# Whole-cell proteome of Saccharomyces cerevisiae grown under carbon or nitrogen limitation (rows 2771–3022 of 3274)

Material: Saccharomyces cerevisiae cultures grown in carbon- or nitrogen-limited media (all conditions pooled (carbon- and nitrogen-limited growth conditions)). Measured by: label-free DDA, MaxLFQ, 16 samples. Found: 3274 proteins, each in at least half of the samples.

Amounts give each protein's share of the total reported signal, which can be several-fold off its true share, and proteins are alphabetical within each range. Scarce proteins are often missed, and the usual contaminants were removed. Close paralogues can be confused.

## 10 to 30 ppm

| gene | accession | protein |
| --- | --- | --- |
| AEP2 | P22136 | ATPase expression protein 2, mitochondrial |
| AIM39 | Q08223 | Altered inheritance of mitochondria protein 39, mitochondrial |
| AIM41 | Q12032 | Altered inheritance of mitochondria protein 41, mitochondrial |
| ALB1 | P47019 | Ribosome biogenesis protein ALB1 |
| APS1 | P35181 | AP-1 complex subunit sigma-1 |
| ATG4 | P53867 | Cysteine protease ATG4 |
| BLI1 | P35727 | Biogenesis of lysosome-related organelles complex 1 subunit BLI1 |
| BNA2 | P47125 | Indoleamine 2,3-dioxygenase |
| BTS1 | Q12051 | Geranylgeranyl pyrophosphate synthase BTS1 |
| BUD22 | Q04347 | Bud site selection protein 22 |
| BUL2 | Q03758 | Ubiquitin ligase-binding protein BUL2 |
| CAC2 | Q04199 | Chromatin assembly factor 1 subunit B |
| CDC25 | P04821 | Cell division control protein 25 |
| CDC9 | P04819 | DNA ligase 1 |
| CSE2 | P33308 | Mediator of RNA polymerase II transcription subunit 9 |
| CTI6 | Q08923 | Histone deacetylase complex subunit CTI6 |
| DCD1 | P06773 | Deoxycytidylate deaminase |
| DGK1 | Q12382 | CTP-dependent diacylglycerol kinase 1 |
| DMA2 | P53924 | E3 ubiquitin-protein ligase DMA2 |
| DNF3 | Q12674 | Probable phospholipid-transporting ATPase DNF3 |
| DUN1 | P39009 | DNA damage response protein kinase DUN1 |
| ECM2 | P38241 | Pre-mRNA-splicing factor SLT11 |
| EFM3 | P47163 | Protein-lysine N-methyltransferase EFM3 |
| ELC1 | Q03071 | Elongin-C |
| EMC4 | P53073 | ER membrane protein complex subunit 4 |
| ENV9 | Q08651 | Probable oxidoreductase ENV9 |
| EXO84 | P38261 | Exocyst complex component EXO84 |
| FAA3 | P39002 | Long-chain-fatty-acid--CoA ligase 3 |
| FMP27 | Q06179 | Protein FMP27, mitochondrial |
| FMS1 | P50264 | Polyamine oxidase FMS1 |
| FYV8 | P46949 | Protein FYV8 |
| GEP4 | P38812 | Phosphatidylglycerophosphatase GEP4, mitochondrial |
| GID7 | P25569 | GID complex subunit 7 |
| GMH1 | P36125 | Protein GMH1 |
| GPI10 | P30777 | GPI mannosyltransferase 3 |
| HDA1 | P53973 | Histone deacetylase HDA1 |
| HEL2 | Q05580 | E3 ubiquitin-protein ligase HEL2 |
| HOT13 | P36078 | Helper of Tim protein 13 |
| HRD1 | Q08109 | ERAD-associated E3 ubiquitin-protein ligase HRD1 |
| IES1 | P43579 | Ino eighty subunit 1 |
| INA22 | P40576 | Inner membrane assembly complex subunit 22 |
| LAM5 | P43560 | Membrane-anchored lipid-binding protein LAM5 |
| LEA1 | Q08963 | U2 small nuclear ribonucleoprotein A' |
| LIP5 | P32875 | Lipoyl synthase, mitochondrial |
| MDL1 | P33310 | ATP-dependent permease MDL1, mitochondrial |
| MDV1 | P47025 | Mitochondrial division protein 1 |
| MET2 | P08465 | Homoserine O-acetyltransferase |
| MNL2 | Q12205 | Putative endoplasmic reticulum mannosidase MNL2 |
| MRPS17 | Q03246 | Small ribosomal subunit protein uS17m |
| MTM1 | P53320 | Mitochondrial carrier protein MTM1 |
| NAM8 | Q00539 | Protein NAM8 |
| NAR1 | P23503 | Cytosolic Fe-S cluster assembly factor NAR1 |
| NMD2 | P38798 | Nonsense-mediated mRNA decay protein 2 |
| NNR2 | P36059 | ATP-dependent (S)-NAD(P)H-hydrate dehydratase |
| NRD1 | P53617 | Protein NRD1 |
| NTC20 | P38302 | Pre-mRNA-splicing factor NTC20 |
| NUP42 | P49686 | Nucleoporin NUP42 |
| NUS1 | Q12063 | Dehydrodolichyl diphosphate synthase complex subunit NUS1 |
| PCF11 | P39081 | Protein PCF11 |
| PDC2 | P32896 | Protein PDC2 |
| PEP8 | P40335 | Carboxypeptidase Y-deficient protein 8 |
| PHO23 | P50947 | Transcriptional regulatory protein PHO23 |
| PKC1 | P24583 | Protein kinase C-like 1 |
| PLP1 | Q04004 | Phosducin-like protein 1 |
| POM34 | Q12445 | Nucleoporin POM34 |
| PRP4 | P20053 | U4/U6 small nuclear ribonucleoprotein PRP4 |
| PSK2 | Q08217 | Serine/threonine-protein kinase PSK2 |
| PUT1 | P09368 | Proline dehydrogenase, mitochondrial |
| REF2 | P42073 | RNA end formation protein 2 |
| REX4 | Q08237 | RNA exonuclease 4 |
| RNY1 | Q02933 | Ribonuclease T2-like |
| RPN14 | P53196 | 26S proteasome regulatory subunit RPN14 |
| RRD2 | Q12461 | Serine/threonine-protein phosphatase 2A activator 2 |
| RSC30 | P38781 | Chromatin structure-remodeling complex protein RSC30 |
| RSM24 | Q03976 | Small ribosomal subunit protein mS35 |
| SAM35 | P14693 | Sorting assembly machinery 35 kDa subunit |
| SAY1 | P53324 | Steryl acetyl hydrolase 1 |
| SCP1 | Q08873 | Transgelin |
| SDH4 | P37298 | Succinate dehydrogenase [ubiquinone] cytochrome b small subunit, mitochondrial |
| SEC59 | P20048 | Dolichol kinase |
| SET5 | P38890 | Histone-lysine N-methyltransferase SET5 |
| SHY1 | P53266 | Cytochrome oxidase assembly protein SHY1 |
| SIW14 | P53965 | Inositol diphosphatase SIW14 |
| SKN1 | P33336 | Beta-glucan synthesis-associated protein SKN1 |
| SKO1 | Q02100 | CRE-binding bZIP protein SKO1 |
| SNX4 | P47057 | Sorting nexin-4 |
| SOG2 | Q08817 | Leucine-rich repeat-containing protein SOG2 |
| SPB4 | P25808 | ATP-dependent rRNA helicase SPB4 |
| SPC19 | Q03954 | DASH complex subunit SPC19 |
| SPC24 | Q04477 | Kinetochore protein SPC24 |
| SYC1 | Q08553 | Protein SYC1 |
| TAF9 | Q05027 | SAGA complex/transcription factor TFIID complex subunit TAF9 |
| TAH1 | P25638 | TPR repeat-containing protein associated with Hsp90 |
| TAH11 | P47112 | Cell division cycle protein CDT1 |
| TFB6 | Q08816 | General transcription and DNA repair factor IIH subunit TFB6 |
| TFC1 | P32367 | Transcription factor tau 95 kDa subunit |
| TOD6 | P34219 | Transcriptional regulatory protein TOD6 |
| TRE2 | Q08693 | Putative zinc metalloprotease TRE2 |
| TRM11 | Q12463 | tRNA (guanine(10)-N(2))-methyltransferase |
| TVP23 | P38962 | Golgi apparatus membrane protein TVP23 |
| TY1B-H | O13535 | Transposon Ty1-H Gag-Pol polyprotein |
| TY1B-PL/TY1B-LR2 | Q12414 | Transposon Ty1-PL Gag-Pol polyprotein |
| TY1B-PR1 | P0C2I9 | Transposon Ty1-PR1 Gag-Pol polyprotein |
| UBX7 | P38349 | UBX domain-containing protein 7 |
| VHT1 | P53241 | Vitamin H transporter |
| VPS41 | P38959 | Vacuolar protein sorting-associated protein 41 |
| YCG1 | Q06680 | Condensin complex subunit 3 |
| YCR061W | P25639 | Uncharacterized membrane protein YCR061W |
| YDR248C | Q03786 | Probable gluconokinase |
| YDR381C-A | Q3E6R5 | Uncharacterized mitochondrial outer membrane protein YDR381C-A |
| YDR415C | Q04033 | Probable aminopeptidase YDR415C |
| YGR122W | P53272 | Uncharacterized protein YGR122W |
| YJR011C | P47086 | Uncharacterized protein YJR011C |
| YMR102C | Q03177 | WD repeat-containing protein YMR102C |
| YMR310C | Q04867 | Putative methyltransferase YMR310C |
| YOR1 | P53049 | Oligomycin resistance ATP-dependent permease YOR1 |
| YPK2 | P18961 | Serine/threonine-protein kinase YPK2/YKR2 |

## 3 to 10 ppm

| symbol | accession | description |
| --- | --- | --- |
| ADH2 | P00331 | Alcohol dehydrogenase 2 |
| AIM36 | Q03798 | Altered inheritance of mitochondria protein 36, mitochondrial |
| AIM46 | P38885 | Altered inheritance of mitochondria protein 46, mitochondrial |
| ALG8 | P40351 | Dolichyl pyrophosphate Glc1Man9GlcNAc2 alpha-1,3-glucosyltransferase |
| ARF3 | P40994 | ADP-ribosylation factor 3 |
| ATG21 | Q02887 | Autophagy-related protein 21 |
| AXL2 | P38928 | Axial budding pattern protein 2 |
| BCH2 | P36122 | Protein BCH2 |
| BMT6 | Q12291 | 25S rRNA (uridine(2843)-N(3))-methyltransferase |
| BOL1 | Q3E793 | BolA-like protein 1 |
| BRL1 | P38770 | Nucleus export protein BRL1 |
| BRN1 | P38170 | Condensin complex subunit 2 |
| BUD16 | P39988 | Putative pyridoxal kinase BUD16 |
| BUD2 | P33314 | Inhibitory regulator protein BUD2/CLA2 |
| BUD3 | P25558 | Bud site selection protein 3 |
| BUD6 | P41697 | Bud site selection protein 6 |
| CAT5 | P41735 | 5-demethoxyubiquinone hydroxylase, mitochondrial |
| CCC2 | P38995 | Copper-transporting ATPase |
| CEF1 | Q03654 | Pre-mRNA-splicing factor CEF1 |
| CIN4 | P39110 | GTP-binding protein CIN4 |
| COA4 | Q05809 | Cytochrome oxidase assembly factor 4 |
| COG5 | P53951 | Conserved oligomeric Golgi complex subunit 5 |
| COX23 | P38824 | Cytochrome c oxidase-assembly factor COX23, mitochondrial |
| CTM1 | P38818 | Cytochrome c lysine N-methyltransferase 1 |
| CUL3 | P53202 | Cullin-3 |
| CUZ1 | P53899 | CDC48-associated ubiquitin-like/zinc finger protein 1 |
| CYC1 | P00044 | Cytochrome c isoform 1 |
| CYR1 | P08678 | Adenylate cyclase |
| DEG1 | P31115 | tRNA pseudouridine(38/39) synthase |
| DHR2 | P36009 | Probable ATP-dependent RNA helicase DHR2 |
| DPB2 | P24482 | DNA polymerase epsilon subunit B |
| DPH1 | P40487 | 2-(3-amino-3-carboxypropyl)histidine synthase subunit 1 |
| EAR1 | Q03212 | Protein EAR1 |
| ECM25 | P32525 | Protein ECM25 |
| EMI1 | Q04406 | Early meiotic induction protein 1 |
| FET4 | P40988 | Low-affinity Fe(2+) transport protein |
| FMP30 | Q02883 | N-acyl-phosphatidylethanolamine-hydrolyzing phospholipase D, mitochondrial |
| FMP46 | P36141 | Putative redox protein FMP46, mitochondrial |
| FPK1 | P53739 | Flippase kinase 1 |
| FUN26 | P31381 | Nucleoside transporter FUN26 |
| GAB1 | P41733 | GPI transamidase component GAB1 |
| GAD1 | Q04792 | Glutamate decarboxylase |
| GAL83 | Q04739 | SNF1 protein kinase subunit beta-3 |
| GRR1 | P24814 | SCF E3 ubiquitin ligase complex F-box protein GRR1 |
| HAA1 | Q12753 | Transcriptional activator HAA1 |
| HOS3 | Q02959 | Histone deacetylase HOS3 |
| HRD3 | Q05787 | ERAD-associated E3 ubiquitin-protein ligase component HRD3 |
| HSU1 | Q12198 | Homocysteine/cysteine synthase |
| IBD2 | P53892 | Protein IBD2 |
| IGO1 | P53897 | mRNA stability protein IGO1 |
| IRC6 | P43615 | Increased recombination centers protein 6 |
| JJJ3 | P47138 | Diphthamide biosynthesis protein 4 |
| KCS1 | Q12494 | Inositol hexakisphosphate kinase 1 |
| KEI1 | Q06346 | Inositol phosphorylceramide synthase regulatory subunit KEI1 |
| KIC1 | P38692 | Serine/threonine-protein kinase KIC1 |
| KIN2 | P13186 | Serine/threonine-protein kinase KIN2 |
| KTR7 | P40504 | Probable mannosyltransferase KTR7 |
| KXD1 | P53158 | Biogenesis of lysosome-related organelles complex 1 subunit KXD1 |
| LCL2 | Q08045 | Long chronological lifespan protein 2 |
| MAD1 | P40957 | Spindle assembly checkpoint component MAD1 |
| MED2 | Q12124 | Mediator of RNA polymerase II transcription subunit 2 |
| MET14 | Q02196 | Adenylyl-sulfate kinase |
| MHO1 | P47085 | MEMO1 family protein MHO1 |
| MLH1 | P38920 | DNA mismatch repair protein MLH1 |
| MRP49 | P32388 | Large ribosomal subunit protein mL61 |
| MRPL1 | Q04599 | Large ribosomal subunit protein uL1m |
| MRPL24 | P36525 | Large ribosomal subunit protein bL28m |
| MRPL33 | P20084 | Large ribosomal subunit protein uL30m |
| MRPL44 | P19956 | Large ribosomal subunit protein mL53 |
| MRPL50 | P53724 | Large ribosomal subunit protein bL9m |
| MSH6 | Q03834 | DNA mismatch repair protein MSH6 |
| MSI1 | P13712 | Histone-binding protein MSI1 |
| MSY1 | P48527 | Tyrosine--tRNA ligase, mitochondrial |
| MTF1 | P14908 | Mitochondrial transcription factor 1 |
| MTO1 | P53070 | Mitochondrial translation optimization protein 1 |
| MZM1 | Q03429 | Mitochondrial zinc maintenance protein 1, mitochondrial |
| NHA1 | Q99271 | Na(+)/H(+) antiporter |
| NNF1 | P47149 | Kinetochore-associated protein NNF1 |
| NTG1 | P31378 | Endonuclease III homolog 1 |
| NVJ1 | P38881 | Nucleus-vacuole junction protein 1 |
| PAN2 | P53010 | PAN2-PAN3 deadenylation complex catalytic subunit PAN2 |
| PEP3 | P27801 | Vacuolar membrane protein PEP3 |
| PET191 | Q02772 | Mitochondrial protein PET191 |
| PMT3 | P47190 | Dolichyl-phosphate-mannose--protein mannosyltransferase 3 |
| PPM2 | Q08282 | tRNA wybutosine-synthesizing protein 4 |
| PRM5 | P40476 | Pheromone-regulated membrane protein 5 |
| PRM8/PRM9 | P53174 | Pheromone-regulated membrane protein 8 |
| PRY2 | P36110 | Protein PRY2 |
| PSR2 | Q07949 | Probable phosphatase PSR2 |
| QCR8 | P08525 | Cytochrome b-c1 complex subunit 8, mitochondrial |
| RQC1 | Q05468 | Ribosome quality control complex subunit 1 |
| RSM10 | Q03201 | Small ribosomal subunit protein uS10m |
| RSM26 | P47141 | Small ribosomal subunit protein mS42 |
| RTC5 | Q12108 | Restriction of telomere capping protein 5 |
| SCO2 | P38072 | Protein SCO2, mitochondrial |
| SCS3 | P53012 | Acyl-coenzyme A diphosphatase SCS3 |
| SCY1 | P53009 | Protein kinase-like protein SCY1 |
| SDS3 | P40505 | Transcriptional regulatory protein SDS3 |
| SEA4 | P38164 | SEH-associated protein 4 |
| SEN15 | Q04675 | tRNA-splicing endonuclease subunit SEN15 |
| SGF73 | P53165 | SAGA complex subunit SGF73 |
| SIP5 | P40210 | Protein SIP5 |
| SNF2 | P22082 | Transcription regulatory protein SNF2 |
| SNF5 | P18480 | SWI/SNF chromatin-remodeling complex subunit SNF5 |
| SNX41 | Q04053 | Sorting nexin-41 |
| SPT7 | P35177 | SAGA complex subunit SPT7 |
| STE3 | P06783 | Pheromone a factor receptor |
| STE50 | P25344 | Protein STE50 |
| SWT1 | Q12104 | Transcriptional protein SWT1 |
| TAF11 | Q04226 | Transcription initiation factor TFIID subunit 11 |
| TEX1 | P53851 | Protein TEX1 |
| TFA2 | P36145 | Transcription initiation factor IIE subunit beta |
| THG1 | P53215 | tRNA(His) guanylyltransferase |
| TIM13 | P53299 | Mitochondrial import inner membrane translocase subunit TIM13 |
| UFE1 | P41834 | Syntaxin UFE1 |
| VHC1 | P38329 | Vacuolar cation-chloride cotransporter 1 |
| VHS2 | P40463 | Protein VHS2 |
| VPS16 | Q03308 | Vacuolar protein sorting-associated protein 16 |
| YBR241C | P38142 | Probable metabolite transport protein YBR241C |
| YDR109C | Q04585 | D-ribulokinase YDR109C |
| YDR262W | Q12331 | FAS1 domain-containing protein YDR262W |
| YEL043W | P32618 | Uncharacterized protein YEL043W |
| YGR126W | P53274 | Uncharacterized protein YGR126W |
| YGR201C | P42936 | Putative elongation factor 1 gamma homolog |
| YJL070C | P40361 | Inactive deaminase YJL070C |
| YKL075C | P36083 | Uncharacterized protein YKL075C |
| YMR090W | Q04304 | UPF0659 protein YMR090W |
| YNL050C | P53952 | Uncharacterized protein YNL050C |
| YNL095C | P53932 | Uncharacterized transporter YNL095C |
| YNR040W | P53736 | Uncharacterized protein YNR040W |
| YNR066C | P53752 | Uncharacterized membrane glycoprotein YNR066C |
| YOR111W | Q99210 | dTTP/UTP pyrophosphatase |
| YOR289W | Q12012 | Uncharacterized protein YOR289W |
| YRA2 | P36036 | RNA annealing protein YRA2 |
| YUR1 | P26725 | Probable mannosyltransferase YUR1 |